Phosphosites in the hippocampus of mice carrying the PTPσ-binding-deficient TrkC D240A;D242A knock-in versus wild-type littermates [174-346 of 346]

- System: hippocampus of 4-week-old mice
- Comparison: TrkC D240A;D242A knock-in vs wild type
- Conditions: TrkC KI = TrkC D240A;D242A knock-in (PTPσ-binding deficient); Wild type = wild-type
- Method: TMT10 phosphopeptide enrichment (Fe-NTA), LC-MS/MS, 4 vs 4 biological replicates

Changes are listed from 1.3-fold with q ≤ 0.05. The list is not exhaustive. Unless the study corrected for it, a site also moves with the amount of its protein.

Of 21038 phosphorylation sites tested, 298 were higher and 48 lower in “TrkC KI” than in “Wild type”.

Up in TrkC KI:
symbol	site	accession	description	factor	same_direction_in	q
Eif4b	S230	Q8BGD9	Eukaryotic translation initiation factor 4B	1.5-fold	4/4	0.04
Cnksr2	S338+T339	Q80YA9	Connector enhancer of kinase suppressor of ras 2	1.5-fold	4/4	0.01
Bsn	S2832	O88737	Protein bassoon	1.5-fold	4/4	0.03
Map1a	S1673	Q9QYR6	Microtubule-associated protein 1A	1.5-fold	4/4	0.04
Tbc1d15	S201+S203	Q9CXF4	TBC1 domain family member 15	1.5-fold	4/4	0.05
Nyap1	T312	Q6PFX7	Neuronal tyrosine-phosphorylated phosphoinositide-3-kinase adapter 1	1.5-fold	4/4	0.05
Syt1	T112	P46096	Synaptotagmin-1	1.5-fold	4/4	0.01
Ccny	S66+S73	Q8BGU5	Cyclin-Y	1.5-fold	4/4	0.04
Grin2b	T1183	Q01097	Glutamate receptor ionotropic, NMDA 2B	1.5-fold	4/4	0.04
Phactr1	S149	Q2M3X8	Phosphatase and actin regulator 1	1.5-fold	4/4	0.02
Birc6	S3601	O88738	Dual E2 ubiquitin-conjugating enzyme/E3 ubiquitin-protein ligase BIRC6	1.4-fold	4/4	0.007
Anln	S887	Q8K298	Anillin	1.4-fold	4/4	0.03
Lzts1	S233	P60853	Leucine zipper putative tumor suppressor 1	1.4-fold	4/4	0.05
Hspa4l	T571	P48722	Heat shock 70 kDa protein 4L	1.4-fold	4/4	0.02
Map1a	T452	Q9QYR6	Microtubule-associated protein 1A	1.4-fold	4/4	0.03
Mark2	S453	Q05512	Serine/threonine-protein kinase MARK2	1.4-fold	4/4	0.04
Arhgap23	S421	Q69ZH9	Rho GTPase-activating protein 23	1.4-fold	4/4	0.05
Shank1	S1539	D3YZU1	SH3 and multiple ankyrin repeat domains protein 1	1.4-fold	4/4	0.04
Atp2b1	S1178+S1182	G5E829	Plasma membrane calcium-transporting ATPase 1	1.4-fold	4/4	0.03
Synj1	S1049+S1053	Q8CHC4	Synaptojanin-1	1.4-fold	4/4	0.02
Ildr2	S633+S638	B5TVM2	Immunoglobulin-like domain-containing receptor 2	1.4-fold	4/4	0.03
Speg	S545+T546	Q62407	Striated muscle-specific serine/threonine-protein kinase	1.4-fold	4/4	0.05
Fam171b	T723	Q14CH0	Protein FAM171B	1.4-fold	4/4	0.03
Wipf3	S478	P0C7L0	WAS/WASL-interacting protein family member 3	1.4-fold	4/4	0.02
Abl2	S621	Q4JIM5	Tyrosine-protein kinase ABL2	1.4-fold	4/4	0.03
Arhgap39	T359	P59281	Rho GTPase-activating protein 39	1.4-fold	4/4	0.02
Ank2/Stk32a	S1782	Q8C8R3	Ankyrin-2	1.4-fold	4/4	0.03
Lmtk2	S611	Q3TYD6	Serine/threonine-protein kinase LMTK2	1.4-fold	4/4	0.04
Chrm4	T240	P32211	Muscarinic acetylcholine receptor M4	1.4-fold	4/4	0.04
Prkcg	S342	P63318	Protein kinase C gamma type	1.4-fold	4/4	0.03
Osbpl10	S225	S4R1M9	Oxysterol-binding protein-related protein 10	1.4-fold	4/4	0.04
Chrm4	S246+S252	P32211	Muscarinic acetylcholine receptor M4	1.4-fold	4/4	0.05
Bsn	S435	O88737	Protein bassoon	1.4-fold	4/4	0.04
Psd3	S316	Q2PFD7	PH and SEC7 domain-containing protein 3	1.4-fold	4/4	0.04
Rapgef2	S1022	Q8CHG7	Rap guanine nucleotide exchange factor 2	1.4-fold	4/4	0.02
Sorbs2	S463	Q3UTJ2	Sorbin and SH3 domain-containing protein 2	1.4-fold	4/4	0.03
Stxbp1	S509+S516	O08599	Syntaxin-binding protein 1	1.4-fold	4/4	0.01
Stim2	S523	P83093	Stromal interaction molecule 2	1.4-fold	4/4	0.02
Ksr1	T256	Q61097	Kinase suppressor of Ras 1	1.4-fold	4/4	0.04
Dagla	S744	Q6WQJ1	Diacylglycerol lipase-alpha	1.4-fold	4/4	0.03
Bok	S8	O35425	Bcl-2-related ovarian killer protein	1.4-fold	4/4	0.03
Map2	S790	P20357	Microtubule-associated protein 2	1.4-fold	4/4	0.03
Rap1gap2	S488+S495	Q5SVL6	Rap1 GTPase-activating protein 2	1.4-fold	4/4	0.02
Map2	T1650+S1654	P20357	Microtubule-associated protein 2	1.4-fold	4/4	0.04
Prrt3	S820	Q6PE13	Proline-rich transmembrane protein 3	1.4-fold	4/4	0.04
Slc39a12	S503	Q5FWH7	Zinc transporter ZIP12	1.4-fold	4/4	0.05
Sars1	S307	P26638	Serine--tRNA ligase, cytoplasmic	1.4-fold	4/4	0.05
Ppp4r4	S744	Q8C0Y0	Serine/threonine-protein phosphatase 4 regulatory subunit 4	1.4-fold	4/4	0.01
Atp2b2	S1133+T1143	Q9R0K7	Plasma membrane calcium-transporting ATPase 2	1.4-fold	4/4	0.02
Tppp	S174	Q7TQD2	Tubulin polymerization-promoting protein	1.4-fold	4/4	0.05
Synj1	S1053	Q8CHC4	Synaptojanin-1	1.4-fold	4/4	0.02
Ophn1	S792	Q99J31	Oligophrenin-1	1.4-fold	4/4	0.02
Fgd4	S71	Q91ZT5	FYVE, RhoGEF and PH domain-containing protein 4	1.4-fold	4/4	0.05
Gprin1	S7	Q3UNH4	G protein-regulated inducer of neurite outgrowth 1	1.4-fold	4/4	0.01
Slc12a5	S955+S963	Q91V14	Solute carrier family 12 member 5	1.4-fold	4/4	0.03
Nav1	S315	Q8CH77	Neuron navigator 1	1.4-fold	4/4	0.03
Adam22	S896	Q9R1V6	Disintegrin and metalloproteinase domain-containing protein 22	1.4-fold	4/4	0.04
Bcar3	S312	Q9QZK2	Breast cancer anti-estrogen resistance protein 3 homolog	1.4-fold	4/4	0.05
Slc20a1/Slc20a2	S388	Q61609	Sodium-dependent phosphate transporter 1	1.4-fold	4/4	0.03
Esyt2	S663+S667	Q3TZZ7	Extended synaptotagmin-2	1.4-fold	4/4	0.04
Kcnj3	T423+S424	P63250	G protein-activated inward rectifier potassium channel 1	1.4-fold	4/4	0.04
Slc4a10	S276	Q5DTL9	Sodium-driven chloride bicarbonate exchanger	1.4-fold	4/4	0.03
Map1b	S1251+S1255+S1260	P14873	Microtubule-associated protein 1B	1.4-fold	4/4	0.02
Slc8a1	S389	P70414	Sodium/calcium exchanger 1	1.4-fold	4/4	0.02
Grm5	S922	Q3UVX5	Metabotropic glutamate receptor 5	1.4-fold	4/4	0.03
Palmd	S503	Q9JHU2	Palmdelphin	1.4-fold	4/4	0.02
Scn1a	S623	A2APX8	Sodium channel protein type 1 subunit alpha	1.4-fold	4/4	0.02
Zfpm2	S472+S476	Q8CCH7	Zinc finger protein ZFPM2	1.4-fold	4/4	0.02
Garem1	S186	Q3UFT3	GRB2-associated and regulator of MAPK protein	1.4-fold	4/4	0.03
Cdk16	S138	Q04735	Cyclin-dependent kinase 16	1.4-fold	4/4	0.01
Nsmf	S18	Q99NF2	NMDA receptor synaptonuclear signaling and neuronal migration factor	1.4-fold	4/4	0.03
Magi3	S227	Q9EQJ9	Membrane-associated guanylate kinase, WW and PDZ domain-containing protein 3	1.4-fold	4/4	0.007
Inpp5d	S1038	Q9ES52	Phosphatidylinositol 3,4,5-trisphosphate 5-phosphatase 1	1.4-fold	4/4	0.02
Chn1	T192	Q91V57	N-chimaerin	1.4-fold	4/4	0.01
Fmn2	S747+S760	Q9JL04	Formin-2	1.4-fold	4/4	0.03
Camsap2	S818	Q8C1B1	Calmodulin-regulated spectrin-associated protein 2	1.4-fold	4/4	0.04
Pacs1	S508	Q8K212	Phosphofurin acidic cluster sorting protein 1	1.4-fold	4/4	0.01
Hepacam	S370	Q640R3	Hepatic and glial cell adhesion molecule	1.4-fold	4/4	0.04
Gpr22	S418	Q8BZL4	G-protein coupled receptor 22	1.4-fold	4/4	0.02
Pank4	T406	Q80YV4	4'-phosphopantetheine phosphatase	1.4-fold	4/4	0.04
Dgkb	S95	Q6NS52	Diacylglycerol kinase beta	1.4-fold	4/4	0.02
Rab11fip5	S209	Q8R361	Rab11 family-interacting protein 5	1.4-fold	4/4	0.04
Exoc7	S250	O35250	Exocyst complex component 7	1.4-fold	4/4	0.02
Camsap1	S560	A2AHC3	Calmodulin-regulated spectrin-associated protein 1	1.4-fold	4/4	0.03
Akap12	S505	Q9WTQ5	A-kinase anchor protein 12	1.4-fold	4/4	0.02
Hrh1	S381+S383	P70174	Histamine H1 receptor	1.4-fold	4/4	0.01
Luzp1	S411+S416	Q8R4U7	Leucine zipper protein 1	1.4-fold	4/4	0.04
Cnnm2	T824	Q3TWN3	Metal transporter CNNM2	1.4-fold	4/4	0.04
Dis3l2	S12	Q8CI75	DIS3-like exonuclease 2	1.4-fold	4/4	0.05
Rpgr	S914	Q9R0X5	X-linked retinitis pigmentosa GTPase regulator	1.4-fold	4/4	0.03
Lingo1	S596+S601	Q9D1T0	Leucine-rich repeat and immunoglobulin-like domain-containing nogo receptor-interacting protein 1	1.4-fold	4/4	0.01
Ildr2	S511	B5TVM2	Immunoglobulin-like domain-containing receptor 2	1.4-fold	4/4	0.03
Scn1a	S537	A2APX8	Sodium channel protein type 1 subunit alpha	1.4-fold	4/4	0.01
Ppp1r12a	S445	Q9DBR7	Protein phosphatase 1 regulatory subunit 12A	1.4-fold	4/4	0.01
Macf1	S1495	Q9QXZ0-4	Microtubule-actin cross-linking factor 1, isoforms 1/2/3/4	1.4-fold	4/4	0.04
Map1b/Igdcc4	S1391	P14873	Microtubule-associated protein 1B	1.4-fold	4/4	0.04
Slc30a1	S463	Q60738	Proton-coupled zinc antiporter SLC30A1	1.4-fold	4/4	0.04
Arhgap39	S295+S299	P59281	Rho GTPase-activating protein 39	1.4-fold	4/4	0.04
Psd3	S281	Q2PFD7	PH and SEC7 domain-containing protein 3	1.4-fold	4/4	0.04
Heph	S1144	Q9Z0Z4	Hephaestin	1.4-fold	4/4	0.03
Grin2b	S1374	Q01097	Glutamate receptor ionotropic, NMDA 2B	1.4-fold	4/4	0.05
Fmn2	S459	Q9JL04	Formin-2	1.4-fold	4/4	0.04
Camsap2	S836	Q8C1B1	Calmodulin-regulated spectrin-associated protein 2	1.4-fold	4/4	0.04
Epn1	T469+T493	Q80VP1	Epsin-1	1.4-fold	4/4	0.05
Camk2a/Camk2b/Camk2d	T306	P11798	Calcium/calmodulin-dependent protein kinase type II subunit alpha	1.4-fold	4/4	0.03
Map2	S283	P20357	Microtubule-associated protein 2	1.4-fold	4/4	0.04
Slc6a17	S665	Q8BJI1	Sodium-dependent neutral amino acid transporter SLC6A17	1.3-fold	4/4	0.04
Adgrl1/Adgrl3/Adgrl2	T1150	Q80TR1	Adhesion G protein-coupled receptor L1	1.3-fold	4/4	0.04
Rgs12	S1170	Q8CGE9	Regulator of G-protein signaling 12	1.3-fold	4/4	0.05
Aak1	S650	Q3UHJ0	AP2-associated protein kinase 1	1.3-fold	4/4	0.03
Taok1	S965	Q5F2E8	Serine/threonine-protein kinase TAO1	1.3-fold	4/4	0.01
Camsap2	T1452	Q8C1B1	Calmodulin-regulated spectrin-associated protein 2	1.3-fold	4/4	0.03
Dusp10	S275+S276	Q9ESS0	Dual specificity protein phosphatase 10	1.3-fold	4/4	0.03
Cnksr2	T809	Q80YA9	Connector enhancer of kinase suppressor of ras 2	1.3-fold	4/4	0.02
Faim2	S7	Q8K097	Protein lifeguard 2	1.3-fold	4/4	0.02
Slc6a15	S675	Q8BG16	Sodium-dependent neutral amino acid transporter B(0)AT2	1.3-fold	4/4	0.04
Mapk8ip2	S380	Q9ERE9	C-Jun-amino-terminal kinase-interacting protein 2	1.3-fold	4/4	0.03
Aak1	S635	Q3UHJ0	AP2-associated protein kinase 1	1.3-fold	4/4	0.04
Adcy9	S1292	P51830	Adenylate cyclase type 9	1.3-fold	4/4	0.02
Palmd	S515	Q9JHU2	Palmdelphin	1.3-fold	4/4	0.05
Arfgap2	S239	Q99K28	ADP-ribosylation factor GTPase-activating protein 2	1.3-fold	4/4	0.03
Mical3	S1171+S1179	Q8CJ19	[F-actin]-monooxygenase MICAL3	1.3-fold	4/4	0.04
Slc4a7	S960	Q8BTY2	Sodium bicarbonate cotransporter 3	1.3-fold	4/4	0.05
Syt17	S114+S115	Q920M7	Synaptotagmin-17	1.3-fold	4/4	0.03
Coro1a	S412	O89053	Coronin-1A	1.3-fold	4/4	0.04
Synj1	S1160	Q8CHC4	Synaptojanin-1	1.3-fold	4/4	0.05
Cacng8	T415	Q8VHW2	Voltage-dependent calcium channel gamma-8 subunit	1.3-fold	4/4	0.02
Grm5	S933	Q3UVX5	Metabotropic glutamate receptor 5	1.3-fold	4/4	0.05
Add2	S455	Q9QYB8	Beta-adducin	1.3-fold	4/4	0.03
Ythdc1	S146+S152	E9Q5K9	YTH domain-containing protein 1	1.3-fold	4/4	0.01
Speg	S2442	Q62407	Striated muscle-specific serine/threonine-protein kinase	1.3-fold	4/4	0.04
Map1b	S1391+S1395	P14873	Microtubule-associated protein 1B	1.3-fold	4/4	0.02
Anln	S653+S656	Q8K298	Anillin	1.3-fold	4/4	0.03
Lrrc7	S850	Q80TE7	Leucine-rich repeat-containing protein 7	1.3-fold	4/4	0.02
Tenm4	T322	Q3UHK6	Teneurin-4	1.3-fold	4/4	0.04
Cacna1b	S48	O55017	Voltage-dependent N-type calcium channel subunit alpha-1B	1.3-fold	4/4	0.03
Scn3a/Scn2a/Scn1a	S568	A2ASI5	Sodium channel protein type 3 subunit alpha	1.3-fold	4/4	0.03
Ube3c	S20	Q80U95	Ubiquitin-protein ligase E3C	1.3-fold	4/4	0.04
Tanc2	S1583	A2A690	Protein TANC2	1.3-fold	4/4	0.04
Map1a	T2064+S2066	Q9QYR6	Microtubule-associated protein 1A	1.3-fold	4/4	0.05
Cnksr2	S467	Q80YA9	Connector enhancer of kinase suppressor of ras 2	1.3-fold	4/4	0.03
Pi4ka	T253	E9Q3L2	Phosphatidylinositol 4-kinase alpha	1.3-fold	4/4	0.03
Elfn2	S639	Q68FM6	Protein phosphatase 1 regulatory subunit 29	1.3-fold	4/4	0.04
Arhgap23	S639+S643	Q69ZH9	Rho GTPase-activating protein 23	1.3-fold	4/4	0.03
Prrc2c	T2625	Q3TLH4	Protein PRRC2C	1.3-fold	4/4	0.04
Csde1	T761	Q91W50	Cold shock domain-containing protein E1	1.3-fold	4/4	0.02
Fmn2	S225	Q9JL04	Formin-2	1.3-fold	4/4	0.04
Akap12	S786	Q9WTQ5	A-kinase anchor protein 12	1.3-fold	4/4	0.03
Ehbp1	S747	Q69ZW3	EH domain-binding protein 1	1.3-fold	4/4	0.04
Septin9	S85	Q80UG5	Septin-9	1.3-fold	4/4	0.05
Dlg2	S318+S323+S328	Q91XM9	Disks large homolog 2	1.3-fold	4/4	0.01
Afdn	S1795	Q9QZQ1	Afadin	1.3-fold	4/4	0.04
Dlg2	S360	Q91XM9	Disks large homolog 2	1.3-fold	4/4	0.02
Bltp1	S1301+S1305	A2AAE1	Bridge-like lipid transfer protein family member 1	1.3-fold	4/4	0.03
Agfg1	S181	Q8K2K6	Arf-GAP domain and FG repeat-containing protein 1	1.3-fold	4/4	0.04
Sptan1	S1190	P16546	Spectrin alpha chain, non-erythrocytic 1	1.3-fold	4/4	0.03
Erc2	S18	Q6PH08	ERC protein 2	1.3-fold	4/4	0.05
Syt17	T145	Q920M7	Synaptotagmin-17	1.3-fold	4/4	0.03
Camsap2	S1248+T1251	Q8C1B1	Calmodulin-regulated spectrin-associated protein 2	1.3-fold	4/4	0.03
Slc6a17	S13+S20	Q8BJI1	Sodium-dependent neutral amino acid transporter SLC6A17	1.3-fold	4/4	0.01
Prrc2c	S30	Q3TLH4	Protein PRRC2C	1.3-fold	4/4	0.05
Robo2	T1243+S1246	Q7TPD3	Roundabout homolog 2	1.3-fold	4/4	0.04
Dcun1d4	S71	Q8CCA0	DCN1-like protein 4	1.3-fold	4/4	0.02
Zfand2b	S173	Q91X58	AN1-type zinc finger protein 2B	1.3-fold	4/4	0.03
Cacng8	S358	Q8VHW2	Voltage-dependent calcium channel gamma-8 subunit	1.3-fold	4/4	0.04
Bmerb1	S8	Q8R1Y2	bMERB domain-containing protein 1	1.3-fold	4/4	0.03
Crmp1	S518	P97427	Dihydropyrimidinase-related protein 1	1.3-fold	4/4	0.02
Cacna1e	S758	Q61290	Voltage-dependent R-type calcium channel subunit alpha-1E	1.3-fold	4/4	0.04
Trio	S1785	Q0KL02	Triple functional domain protein	1.3-fold	4/4	0.01
Wdr53	S280	Q9DB94	WD repeat-containing protein 53	1.3-fold	4/4	0.04
Add1	S481	Q9QYC0	Alpha-adducin	1.3-fold	4/4	0.02
Map1b	S762	P14873	Microtubule-associated protein 1B	1.3-fold	4/4	0.02
Sipa1l3	S140+S152	G3X9J0	Signal-induced proliferation-associated 1-like protein 3	1.3-fold	4/4	0.05